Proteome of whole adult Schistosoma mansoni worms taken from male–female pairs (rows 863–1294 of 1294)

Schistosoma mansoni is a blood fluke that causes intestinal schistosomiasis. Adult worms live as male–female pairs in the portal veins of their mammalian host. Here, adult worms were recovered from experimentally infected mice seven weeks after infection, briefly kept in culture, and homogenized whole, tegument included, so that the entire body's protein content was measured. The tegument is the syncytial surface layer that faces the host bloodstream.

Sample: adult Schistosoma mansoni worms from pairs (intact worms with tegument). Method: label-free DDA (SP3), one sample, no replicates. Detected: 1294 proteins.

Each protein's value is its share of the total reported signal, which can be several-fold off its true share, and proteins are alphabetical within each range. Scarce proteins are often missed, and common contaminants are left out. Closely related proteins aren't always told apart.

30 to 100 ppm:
Cathepsin Z (Ctsz) from Mus musculus; Ig gamma-1 chain C region secreted form (Ighg1) from Mus musculus; PUR-alpha-like protein (PUR-alpha); S-adenosylmethionine synthase (Smp_002080); Putative heat shock protein 70 (Hsp70)-interacting protein (Smp_010930); Uncharacterized protein (Smp_012280); Venom allergen-like (VAL) 11 protein (Smp_012350.1); MIF4G domain-containing protein (Smp_017010.1); Putative syntaxin (Smp_019890); Uncharacterized protein (Smp_024220); Mannose-1-phosphate guanyltransferase (Smp_028730); Coatomer subunit delta (Smp_031860); Thymidylate kinase (Smp_032810); SH3 domain-binding glutamic acid-rich-like protein (Smp_033330); Spliceosome-associated protein CWC15 homolog (Smp_033680); Putative flotillin-2 (Smp_033970); Sh3-containing grb2-like protein 3 (Endophilin III) (Smp_036990); Putative prothymosin alpha-B (Smp_038560.8); Putative transforming acidic coiled-coil containing protein 1/2 (Smp_043170).
Uncharacterized protein (Smp_045300); Protein phosphatase inhibitor 2 (Smp_046160); Putative nucleolar protein NOP56 (Smp_048660); Heterogeneous nuclear ribonucleoprotein l (Hnrnp l), putative (Smp_051530); Putative kunitz-type protease inhibitor (Smp_052230); Snf7-related (Smp_053040); Putative nuclear autoantigenic sperm protein (Nasp) (Smp_058320); Serpin, putative (Smp_062080); Serpin, putative (Smp_062120); Putative 40s ribosomal protein S10 (Smp_066890); Putative ribonucleic acid binding protein S1 (Smp_070200); Actin, putative (Smp_072870); Squamous cell carcinoma antigen recognized by T-cells 3 (Smp_078240); Cell polarity protein (Smp_082810.2); Phospholipid-transporting ATPase (Smp_091650); Putative choline dehydrogenase (Smp_094500); Putative eukaryotic translation initiation factor 2 gamma subunit (Eif-2-gamma) (Smp_095150); Tetraspanin (Smp_095630); Ribosomal protein l7ae, putative (Smp_104660).
Putative glucose transport protein (Smp_105410); Putative scythe/bat3 (Smp_125770.2); Uncharacterized protein (Smp_129520); Guanine nucleotide-binding protein subunit gamma (Smp_135940); Restin-like (Smp_149200.3); Acyl-CoA thioesterase-related (Smp_150820); Sugar nucleotide epimerase related (Smp_154040); U6 snrna-associated sm-like protein lsm4 (Smp_157680); Uncharacterized protein (Smp_161510); Putative propionyl-CoA carboxylase beta chain,mitochondrial (Smp_163230); Putative collagen alpha-1(V) chain (Smp_164590); Groucho-related (Smp_165280); Putative propionyl-CoA carboxylase alpha subunit (Smp_165400.3); High-density lipoprotein receptor (Hdl) (Smp_170110); Putative cysteinyl-tRNA synthetase (Smp_170800.1); Putative short chain dehydrogenase (Smp_171960); Putative dna repair protein xp-E (Smp_175430); Putative lsm1 (Smp_175550); 26S proteasome non-ATPase regulatory subunit 13 (Smp_178810).
Phosphoglucomutase, putative (Smp_180530.3); Putative clathrin heavy chain (Smp_191010); p25-alpha domain containing protein (Smp_194880); Peptidyl-prolyl cis-trans isomerase (Smp_210750).

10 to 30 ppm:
Chitinase-like protein 3 (Chil3) from Mus musculus; Carboxypeptidase Q (Cpq) from Mus musculus; 60 kDa heat shock protein, mitochondrial (Hspd1) from Mus musculus; IMP25 protein (IMP25); Junction plakoglobin (Jup) from Mus musculus; Lysosome-associated membrane glycoprotein 1 (Lamp1) from Mus musculus; 26s proteasome regulatory particle subunit,putative (Smp_000030.2); Ndr family, putative (Smp_000320); Putative 60s ribosomal protein L24 (Smp_001830.2); Subfamily S1A unassigned peptidase (S01 family) (Smp_002150); Putative pre-mRNA cleavage factor im, 25kD subunit (Smp_002190); DUF3421 domain-containing protein (Smp_003610.2); Coiled-coil domain-containing protein 124 (Smp_004360.1); Rab-2,4,14, putative (Smp_004910); Putative nucleolar protein nol1/nop2 (Smp_005080.2); Histone deacetylase (Smp_005210); Cytochrome C1, putative (Smp_005290); Putative glutaredoxin, grx (Smp_006550.1); Rhodanese domain-containing protein (Smp_007450.1).
Putative 26s protease regulatory subunit (Smp_012470); Putative guanine-nucleotide-exchange-factor (Smp_012580); Secretory carrier-associated membrane protein (Smp_013460); Glutamate-cysteine ligase (Smp_013860); Sodium/potassium-transporting ATPase subunit alpha (Smp_015020); Putative vacuolar ATP synthase subunit h (Smp_015070.1); NADH dehydrogenase [ubiquinone] 1 beta subcomplex subunit 6 (Smp_015730); RNA-binding protein Luc7-like 2 (Smp_015850.2); Fragile X related 2, frx2 (Smp_016050); Snf7-like protein (Bc-2) (Putative breast adenocarcinoma marker) (Smp_016390.1); Putative ran-binding protein (Smp_016410); Uncharacterized protein (Smp_016990); Putative phospholipase A-2-activating protein (Smp_017750); Clathrin light chain (Smp_017880); Isocitrate dehydrogenase (Smp_018680); Uncharacterized protein (Smp_019430); NADH dehydrogenase [ubiquinone] 1 alpha subcomplex subunit 7 (Smp_019730.1); Prefoldin subunit 3 (Smp_021800); Putative dnaj homolog subfamily B member 2, 6, 8 (Smp_022330).
Putative histidyl-tRNA synthetase (Smp_023360.2); Tetraspanin (Smp_024820.2); Uncharacterized protein (Smp_026460); Protein kinase (Smp_026510); Uncharacterized protein (Smp_027360); Serine/threonine-protein phosphatase (Smp_028990.1); Putative cytochrome c oxidase copper chaperone (Smp_029150); Putative peptidyl-tRNA hydrolase (Smp_030330.1); Putative liquid facets (Smp_031100); Signal peptidase complex catalytic subunit SEC11 (Smp_031730); Putative tropomyosin (Smp_031770.12); Putative dna topoisomerase type I (Smp_033050.1); Putative sodium/potassium-transporting ATPase subunit beta (Sodium/potassium-dependent ATPase beta subunit) (Smp_033550); HEAT repeat protein (Smp_033760.2); Putative sfrs11 protein (Smp_035310); Serine/threonine protein phosphatase 2A regulatory subunit (Smp_035430.1); Putative alpha-amylase (Smp_037540.2); Putative talin (Smp_037860); Transcription and mRNA export factor ENY2 (Smp_038300).
Uncharacterized protein (Smp_038730.10); Nuclear protein localization, putative (Smp_039180.1); Uncharacterized protein (Smp_040450); 26S protease regulatory subunit 6a, putative (Smp_042270.3); Snf7-related (Smp_045710.2); Ubiquitin-activating enzyme E1-related (Smp_045780); NADH dehydrogenase [ubiquinone] 1 beta subcomplex subunit 9 (Smp_047060); Ferritin (Smp_047680); Williams-beuren syndrome critical region protein-related (Smp_048940); Tyrosinase (Smp_050270); 60S ribosomal protein L31, putative (Smp_050280); Clathrin light chain (Smp_051080); Putative 26s proteasome non-ATPase regulatory subunit (Smp_052870); Putative aspartyl-tRNA synthetase (Smp_053510.1); Huntingtin interacting protein-related (Smp_054560); Putative 40s ribosomal protein S17 (Smp_055050); Putative surface protein PspC (Smp_055220.2); Chmp1 (Chromatin modifying protein) (Charged multivesicular body protein), putative (Smp_055880.1); Isocitrate dehydrogenase (Smp_056200).
Dynein light chain roadblock (Smp_056780); Protein-L-isoaspartate O-methyltransferase (Smp_058140.4); Uncharacterized protein (Smp_058170.2); Reticulon-like protein (Smp_058240); Proteasome regulatory subunit-related (Smp_058650); MICOS complex subunit MIC60 (Smp_059150); Putative troponin I (Smp_059170.1); Uncharacterized protein (Smp_059210.2); 26S proteasome subunit S9, putative (Smp_061650); GMP synthetase (Glutamine-hydrolysing) (Smp_063830); RuvB-like helicase (Smp_064050.1); Putative cytoplasmic dynein intermediate chain 2, (Dhic-2) (Smp_064870); Putative deoxyhypusine synthase (Smp_065120); DNA topoisomerase 2 (Smp_065840); Putative cytochrome b5 (Smp_066010.1); Uncharacterized protein (Smp_067000.8); Vacuolar protein sorting-associated protein 28 homolog (Smp_067540); 28 kDa heat-and acid-stable phosphoprotein (PDGF-associated protein) (PAP) (PDGFA-associated protein 1) (PAP1), putative (Smp_067930); Putative neuronal calcium sensor (Smp_068510).
SLAP, putative (Smp_070920.1); Uncharacterized protein (Smp_071520); Putative arginine/serine-rich splicing factor (Smp_071640.2); Putative 26s protease regulatory subunit 6b (Smp_072340); Zinc finger protein, putative (Smp_072720); Putative transmembrane transport protein (Smp_072950); Putative tetratricopeptide protein (Smp_072970); Elongation factor Tu (Smp_073500.1); Putative prefoldin subunit (Smp_073540); G beta-like protein gbl (Smp_073560.2); Putative platelet-activating factor acetylhydrolase ib (Smp_073600); Putative gaba(A) receptor-associated protein (Smp_073790); Putative alpha adaptin carboxyl-terminal domain (Smp_074020); C2 NT-type domain-containing protein (Smp_074190); Protein sleepless (Smp_074590); PID domain-containing protein (Smp_075370); Putative nitrogen fixation protein nifu (Smp_077090); Dihydropyrimidinase related protein-1 (M38 family) (Smp_078780); Putative dnaj homolog subfamily B member (Smp_078800).
Vacuolar assembly/sorting protein D1D2-like protein (Smp_079000); Putative eukaryotic translation initiation factor 4b/4h (Smp_079490); NADH dehydrogenase [ubiquinone] 1 alpha subcomplex subunit 2 (Smp_079710); Protein kinase (Smp_079760.2); Putative vacuolar ATP synthase subunit ac39 (Smp_079950); Peptidyl-prolyl cis-trans isomerase (Smp_080150); Uncharacterized protein (Smp_081370); DUF3421 domain-containing protein (Smp_083240); Putative junctophilin (Smp_084090); Cathepsin B (C01 family) (Smp_085180); Gamma-glutamyltransferase-like protein 3 (T03 family) (Smp_089100); Ubiquitin-specific peptidase 7 (C19 family) (Smp_089180); Purine nucleoside phosphorylase (Smp_090520); Uncharacterized protein (Smp_090870); Uncharacterized protein (Smp_091390.1); Putative sorting nexin (Smp_091730); Putative hepatocyte growth factor-regulated tyrosine kinase substrate (Hgs) (Smp_093740.2); Receptor protein-tyrosine kinase (Smp_093930.2); Small nuclear ribonucleoprotein f (Snrnp-f),putative (Smp_094150).
Adenosylhomocysteinase (Smp_096020.2); Putative calmodulin (Smp_096410.1); Valine-tRNA ligase (Smp_097590); Sulfhydryl oxidase (Smp_098710); Putative f-actin capping protein beta subunit (Smp_100370); Putative myosin regulatory light chain 2 smooth muscle (Smp_103000.1); Tubulin alpha chain (Smp_103140); Cell polarity protein (Smp_104030.2); Phospholipid-transporting ATPase (Smp_104500); Putative syntaxin (Smp_104960); Putative nuclear protein SkiP (Smp_105860); Mitochondrial carrier protein-related (Smp_106060); NADH-ubiquinone oxidoreductase 39 kD subunit,putative (Smp_106080.1); Ras suppressor protein 1, rsu1, putative (Smp_114090); Dynein light chain, putative (Smp_114620); F-actin capping protein alpha, putative (Smp_118830); Nitrilase-related (Smp_120080.1); Sh3-containing grb2-like protein 1 (Endophilin II) (Smp_122030); Transport proetin (Smap-4-related) (Smp_123280).
Putative peroxidasin (Smp_123660); Synaptobrevin, putative (Smp_123870); Putative sodium/potassium-dependent atpase beta subunit (Smp_124240); Adrenodoxin, putative (Smp_124940); Putative signal transducing adapter molecule (Stam) (Smp_126520); Anion exchange protein (Smp_127940); Nuclear movement protein related (Smp_128650.1); Uncharacterized protein (Smp_129220); Rna-binding protein 12 (Sh3/ww domain anchor protein in the nucleus) (Swan), putative (Smp_129950.1); Uncharacterized protein (Smp_130400); Dynein light intermediate chain, putative (Smp_130410); Uncharacterized protein (Smp_130750); Uncharacterized protein (Smp_131080); Putative syntaxin binding protein-1,2,3 (Smp_131870); RuvB-like helicase (Smp_132690); Putative dead box ATP-dependent RNA helicase (Smp_133120.1); Uncharacterized protein (Smp_135190); Dynamin-associated protein, putative (Smp_135790); Putative programmed cell death protein (Smp_136640).
Subfamily A1A unassigned peptidase (A01 family) (Smp_136730); Uncharacterized protein (Smp_137070.3); Frataxin homolog, mitochondrial,putative (Smp_137190); Disulfide oxidoreductase, putative (Smp_137540); Putative chloride intracellular channel (Smp_137920); Polypyrimidine tract binding protein, putative (Smp_138050.2); Eps8-related protein (Smp_139520); Epsin 4/enthoprotin, putative (Smp_140330); Endothelial differentiation-related factor 1 (Smp_140680.1); Putative DNAj (Hsp40) homolog, subfamily B, member (Smp_141080); Putative tfiid subunit (Smp_141140); Serine/threonine-protein phosphatase (Smp_141950); Putative polypyrimidine tract binding protein (Smp_142300); Putative coatomer alpha subunit (Smp_142910); Protein phosphatase 1 regulatory subunit 12b (Myosin phosphatase targeting subunit 2), putative (Smp_143370); Putative laminin (Smp_143680); Uroporphyrinogen decarboxylase (Smp_143740); Putative nucleobindin (Smp_144560); Uncharacterized protein (Smp_144790).
Putative thioredoxin-like protein (Smp_144840); Putative collagen alpha-1(V) chain (Smp_144910); Uncharacterized protein (Smp_146720); Putative heterogeneous nuclear ribonucleoprotein C (C1/C2) (Smp_147150); Putative pc3-like endoprotease variant B (Smp_149400); Putative single-stranded DNA-binding protein mssp-1 (Smp_150480); Multidrug and toxin extrusion protein (Smp_151290); Putative centrosomal protein of 135 kDa (Cep135 protein) (Centrosomal protein 4) (Smp_151590); Serine/threonine kinase (Smp_152330); Putative arf gtpase-activating protein (Smp_152370); Serine/threonine kinase (Smp_153170); Putative ribonuclease z, chloroplast (Smp_153350); Putative ankyrin 2,3/unc44 (Smp_154020); Uncharacterized protein (Smp_154230.1); Putative mitochondrial ATP synthase B chain (Smp_154530); Putative beta-taxilin (Smp_155180); Serpin, putative (Smp_155560); Pyruvate kinase (Smp_156360); Putative integrin alpha-ps (Smp_156620).
DNA-directed RNA polymerase subunit (Smp_156670); Cysteine-rich with egf-like domains protein (Smp_157070); Uncharacterized protein (Smp_157410); Rna-binding protein musashi-related (Smp_157750); Uncharacterized protein (Smp_160000.2); Phospholipase d-related (Smp_160830); Putative tpr (Smp_160850); Uncharacterized protein (Smp_160970); Uncharacterized protein (Smp_161030); Putative phosphatidylinositol-binding clathrin assembly protein (Smp_162260); Putative arsenite-resistance protein 2 (Smp_162310.2); Linker histone H1 (Smp_162370); FHA domain-containing protein (Smp_163540); Putative 4.1 G protein (Smp_164880); Striatin, putative (Smp_166080.2); ADP-ribosylation factor-like 10, arl10 (Smp_166930); Putative talin (Smp_167010); Putative wd-repeat protein (Smp_167150); Uncharacterized protein (Smp_167270).
Putative zinc finger protein (Smp_169260); Putative granulin (Smp_170550.2); Protein arginine N-methyltransferase (Smp_171150); Uncharacterized protein (Smp_171300); Putative inositol 5-phosphatase (Smp_172250); Mucin-like protein (Smp_172580); Dyp-type peroxidase, putative (Smp_172830); Long-chain-fatty-acid--CoA ligase (Smp_175090.3); Putative thioredoxin-like protein (Smp_175610.1); B-cell receptor-associated protein-like protein (Smp_175660); Uncharacterized protein (Smp_177650); Eukaryotic translation initiation factor 2c,putative (Smp_179320); Ras-like protein (Smp_179910); Syntaxin, putative (Smp_179930); F-spondin, putative (Smp_180240); Cytoplasmic dynein intermediate chain 2, (Dhic-2), putative (Smp_180470); Insulin-like growth factor binding protein-related (Smp_180600); Uncharacterized protein (Smp_192360); T-cell immunomodulatory protein (Smp_194920).
PRX_like2 domain-containing protein (Smp_194940); Putative supervillin (Smp_196250); Uncharacterized protein (Smp_196840); Uncharacterized protein (Smp_199500); Uncharacterized protein (Smp_205760); Putative signal recognition particle 72 kDa subunit (Smp_207010); Putative annexin (Smp_207040); Long-chain-fatty-acid--CoA ligase (Smp_209040); ATP-dependent Clp protease proteolytic subunit (Smp_210400); Putative inorganic pyrophosphatase (Smp_210870); Uncharacterized protein (Smp_211290); DEAD box ATP-dependent RNA helicase, putative (Smp_211330); Uncharacterized protein (Smp_212310); Putative tegumental protein (SmTAL9); Thioredoxin (Trx-2); Titin (Ttn) from Mus musculus; Non-selective voltage-gated ion channel VDAC1 (Vdac1) from Mus musculus.

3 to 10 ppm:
Immunoglobulin heavy constant mu (Ighm) from Mus musculus; Ig heavy chain V region 5-84 (P18525) from Mus musculus; Septin-10 (SEPT10); 1-acyl-sn-glycerol-3-phosphate acyltransferase (Smp_000070); Uncharacterized protein (Smp_000780); Putative sorting nexin (Smp_003140.1); Putative amidase (Smp_004220); SWIB domain-containing protein (Smp_006830.3); Deoxyribonuclease II-related (Smp_008610); Putative peptidyl-glycine alpha-amidating monooxygenase (Smp_010820); Putative beta-galactosidase (Smp_011990); Non-specific serine/threonine protein kinase (Smp_014170.1); Putative dreadlocks/dock (Smp_014850); Putative mitochondrial import inner membrane translocase subunit tim10 (Smp_016130); Putative flotillin-1 (Smp_016200.4).
Uncharacterized protein (Smp_018020); Eh domain containing/past-1-related (Smp_019100); Putative zeta-coat protein (Smp_020220.1); Uncharacterized protein (Smp_023940); Succinate dehydrogenase assembly factor 2, mitochondrial (Smp_029740); Putative nadh-ubiquinone oxidoreductase 42 kD subunit (Smp_031710); Luc7-like protein 3 (Smp_031920.1); Hes-B related (Smp_034530.1); Putative polypyrimidine tract binding protein (Smp_036590.1); Nuclear transport factor 2-like protein (Smp_037700); Putative mitochondrial import receptor subunit tom40 (Smp_042560); Basigin related (Smp_043990.3); Cleavage stimulation factor subunit 1 (Smp_045250); Uncharacterized protein (Smp_048880); Complexin, putative (Smp_050220).
Vacuolar protein sorting-associated protein 29 (Smp_050350.1); Uncharacterized protein (Smp_050730); V-type proton ATPase subunit G (Smp_054220); Pre-mRNA-splicing factor SPF27 (Smp_054600); Acetyl-CoA hydrolase (Smp_057060); Uncharacterized protein (Smp_057120); Eukaryotic translation initiation factor 3 subunit B (Smp_058460); Putative dual-specificity phosphatase (Smp_059290.2); Putative rab6-interacting protein 2 (ERC protein 1) (Smp_059780); Putative septin (Smp_060070); Cytochrome b-c1 complex subunit Rieske, mitochondrial (Smp_061870); Putative ral (Smp_062510.1); Putative zinc phosphodiesterase (Smp_068090); Formin binding protein and related proteins (Smp_071150); Cle7, putative (Smp_071960.1).
Uncharacterized protein (Smp_075290.4); Putative ammecr1 homolog (Smp_075640.1); Uncharacterized protein (Smp_076880); Trematode Eggshell Synthesis domain containing protein (Smp_077890); Uncharacterized protein (Smp_078050); Synaptic glycoprotein sc2 related (Smp_081820.1); Putative single-stranded DNA-binding protein mssp-1 (Smp_082280); Putative pdz domain containing protein (Smp_082740); Putative centrin (Smp_083740); UDP-glucose 6-dehydrogenase (Smp_084830); Putative gtp-binding protein rit (Smp_084940.3); Cathepsin B-like peptidase (C01 family) (Smp_085010); Putative atp-dependent RNA helicase (Smp_087270); Putative zinc finger protein (Smp_088940); Host cell factor (DHcf) (Smp_090450).
Vta1 domain-containing protein (Smp_094820); Uncharacterized protein (Smp_095250); Superoxide dismutase (Smp_095980); Putative eukaryotictranslation initiation factor 3 subunit (Smp_101200); Uncharacterized protein (Smp_122830); Serine/threonine kinase (Smp_123290); ATP-binding cassette, sub-family E (Oabp),member, putative (Smp_124460); Aquaporin (Smp_125220); Uncharacterized protein (Smp_125500); Uncharacterized protein Smp_127450 (Smp_127450); Putative ankyrin repeat domain (Smp_129770); DNA-directed RNA polymerase subunit beta (Smp_130680); Putative rab15, 13, 10, 1, 35, 5, and (Smp_132330); Arp2/3 complex subunit 41-related (Smp_134400); Putative rab (Smp_139340).
Splicing factor Prp8, putative (Smp_140890); Nefa_Nip30_N domain-containing protein (Smp_141820.1); Glutathione synthetase (Smp_142960); Putative palmitoyl-protein thioesterase (Smp_142970); Putative peptidylglycine alpha hydroxylating mono-oxygenase (Smp_145300); Putative adamts (A disintegrin and metalloprotease) (Smp_145890); Eupitrilysin (M16 family) (Smp_146140); Putative atlastin (Smp_146800); Putative bromodomain-containing protein 3, brd3 (Smp_147950); PPM-type phosphatase domain-containing protein (Smp_148510); Putative receptor protein tyrosine phosphatase n,(Ia2) (Smp_150220.1); S1 motif domain-containing protein (Smp_150320); Rna-binding protein musashi-related (Smp_154730); Putative heat shock protein (Smp_155740); High-density lipoprotein receptor (Hdl) (Smp_155920).
Putative glypican (Smp_158320.1); Putative ctl2 (Smp_160740); Putative laminin gamma-1 chain (Smp_163810); Putative pinch (Smp_165070); Uncharacterized protein (Smp_166050); Uncharacterized protein (Smp_169320); Rab, putative (Smp_169460); Tetraspanin (Smp_173150); Uncharacterized protein (Smp_173540); Uncharacterized protein (Smp_174110); Ubiquitin ligase E3 alpha-related (Smp_176060); Rab6-interacting protein 2/elks/erc/cast,putative (Smp_197770); Stromal cell-derived factor 2-like protein (Smp_199700); Subfamily S1B unassigned peptidase (S01 family) (Smp_211270).

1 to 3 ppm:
AMP deaminase, putative (Smp_004120); Putative dead box ATP-dependent RNA helicase (Smp_093690.1); Phenylalanyl-tRNA synthetase beta chain,putative (Smp_094060).